**Saccharomyces cerevisiae BUD6 (Bud site selection protein 6)**

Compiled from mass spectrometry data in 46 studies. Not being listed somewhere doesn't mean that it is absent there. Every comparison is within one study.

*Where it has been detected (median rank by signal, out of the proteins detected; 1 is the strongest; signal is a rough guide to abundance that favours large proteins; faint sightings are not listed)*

cultured cells | #1900 of 3700 (38 studies, middle half 1400 to 2000)

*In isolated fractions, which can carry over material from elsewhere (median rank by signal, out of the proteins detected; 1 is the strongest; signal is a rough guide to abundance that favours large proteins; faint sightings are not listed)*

cultured cells, chromatin | #510 of 4600 (1 study)
cultured cells, ER membranes, Rtn1 immunoisolation | #540 of 2300 (1 study)
cultured cells, ER membranes, Elo3 immunoisolation | #620 of 2100 (1 study)
cultured cells, crude membranes | #810 of 3500 (1 study)
cultured cells, carbonate-washed membranes | #830 of 2900 (1 study)

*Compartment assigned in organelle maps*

actin-associated | yeast cells
actin cytoskeleton | yeast cells

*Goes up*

nitrogen limitation (C/N 30) vs carbon limitation — Saccharomyces cerevisiae chemostat cultures at dilution rate 0.2 per hour — 1.9× (n=2)
nitrogen limitation (C/N 50) vs carbon limitation — Saccharomyces cerevisiae chemostat cultures at dilution rate 0.2 per hour — 3.1× (n=2)
nitrogen limitation (C/N 115) vs carbon limitation — Saccharomyces cerevisiae chemostat cultures at dilution rate 0.2 per hour — 3.1× (n=2)
42 °C for 60 min vs 25 °C, Hsf1-depleted Msn2/4-deleted cells — Saccharomyces cerevisiae cells — 1.8× (n=3)
37 °C for 60 min vs 25 °C, Hsf1-depleted Msn2/4-deleted cells — Saccharomyces cerevisiae cells — 2.3× (n=3)
42 °C for 30 min vs 25 °C, Hsf1-depleted Msn2/4-deleted cells — Saccharomyces cerevisiae anchor-away strain cells — 2.5× (n=3)
Hsf1 depletion with Msn2/Msn4 deletion vs control strain, at 42 °C for 30 min — Saccharomyces cerevisiae anchor-away strain cells — 1.8× (n=3)
FAS2 promoter and 5' UTR swap vs wild type — baker's yeast cells — 1.7× (n=4)
37 °C vs 23 °C in wild type — mitochondria isolated from Saccharomyces cerevisiae YPH499 cells — 1.6× (n=4)

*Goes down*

46 °C for 30 min vs 25 °C — soluble fraction of Saccharomyces cerevisiae cultures — 5.7× (n=3)

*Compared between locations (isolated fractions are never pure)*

Elo3-isolated ER membranes vs whole cell lysate — Saccharomyces cerevisiae cells expressing Elo3 bait grown in SCD complete medium — 2.2× higher (n=3)
Rtn1-isolated ER membranes vs whole cell lysate — Saccharomyces cerevisiae cells expressing Rtn1 bait grown in SCD complete medium — 2.3× higher (n=3)

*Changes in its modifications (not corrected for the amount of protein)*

S143 phosphorylation (P41697): nitrogen starvation vs exponential growth, wild type — Saccharomyces cerevisiae wild-type cells grown in synthetic dextrose complete medium — 2.7× lower (n=6)
S143 phosphorylation (P41697): starvation vs exponential growth — Saccharomyces cerevisiae BY4741 cells — quantified only in Exponential (n=2)
S198 phosphorylation (P41697): nitrogen starvation vs exponential growth, wild type — Saccharomyces cerevisiae wild-type cells grown in synthetic dextrose complete medium — 1.6× lower (n=6)
S20 phosphorylation (P41697): nitrogen starvation vs exponential growth, wild type — Saccharomyces cerevisiae wild-type cells grown in synthetic dextrose complete medium — 2.5× lower (n=6)
S23 phosphorylation (P41697): nitrogen starvation vs exponential growth, wild type — Saccharomyces cerevisiae wild-type cells grown in synthetic dextrose complete medium — 3.3× lower (n=6)
S233 phosphorylation (P41697): 8 days of starvation vs exponential growth, both untreated — Saccharomyces cerevisiae cells grown in SD medium — 2.2× lower (n=3)
S233 phosphorylation (P41697): starvation vs exponential growth — Saccharomyces cerevisiae BY4741 cells — 1.8× lower (n=2)
S296 phosphorylation (P41697): heat shock vs exponential growth, both untreated — Saccharomyces cerevisiae cells grown in SD medium — quantified only in exponential untreated (n=3)
S296 phosphorylation (P41697): starvation vs exponential growth — Saccharomyces cerevisiae BY4741 cells — quantified only in Exponential (n=2)
S327 phosphorylation (P41697): starvation vs exponential growth — Saccharomyces cerevisiae BY4741 cells — quantified only in Exponential (n=2)
S347 phosphorylation (P41697): 8 days of starvation vs exponential growth, both untreated — Saccharomyces cerevisiae cells grown in SD medium — 13× lower (n=3)
S347 phosphorylation (P41697): heat shock vs exponential growth, both untreated — Saccharomyces cerevisiae cells grown in SD medium — 5.5× lower (n=3)
S347 phosphorylation (P41697): starvation vs exponential growth — Saccharomyces cerevisiae BY4741 cells — 1.9× higher (n=2)
S348 phosphorylation (P41697): rapamycin for 1 h vs untreated, in npr1 deletion cells — Saccharomyces cerevisiae cells grown in synthetic dextrose complete medium — 1.8× higher (n=3)
S348 phosphorylation (P41697): starvation vs exponential growth — Saccharomyces cerevisiae BY4741 cells — 19× higher (n=2)
S353 phosphorylation (P41697): rim15 deletion vs wild type, both treated with rapamycin for 1 h — Saccharomyces cerevisiae cells grown in synthetic dextrose complete medium — 2× higher (n=3)
S353 phosphorylation (P41697): starvation vs exponential growth — Saccharomyces cerevisiae BY4741 cells — 2.9× lower (n=2)
S547 phosphorylation (P41697): nitrogen starvation vs exponential growth, wild type — Saccharomyces cerevisiae wild-type cells grown in synthetic dextrose complete medium — 2.6× lower (n=6)
S689 phosphorylation (P41697): starvation vs exponential growth — Saccharomyces cerevisiae BY4741 cells — 5.3× higher (n=2)
S761 phosphorylation (P41697): nitrogen starvation vs exponential growth, wild type — Saccharomyces cerevisiae wild-type cells grown in synthetic dextrose complete medium — 1.8× lower (n=6)
T12 phosphorylation (P41697): nitrogen starvation vs exponential growth, wild type — Saccharomyces cerevisiae wild-type cells grown in synthetic dextrose complete medium — 3× lower (n=6)
T203 phosphorylation (P41697): nitrogen starvation vs exponential growth, wild type — Saccharomyces cerevisiae wild-type cells grown in synthetic dextrose complete medium — 2.7× lower (n=6)
T332 phosphorylation (P41697): nitrogen starvation vs exponential growth, wild type — Saccharomyces cerevisiae wild-type cells grown in synthetic dextrose complete medium — 1.5× lower (n=6)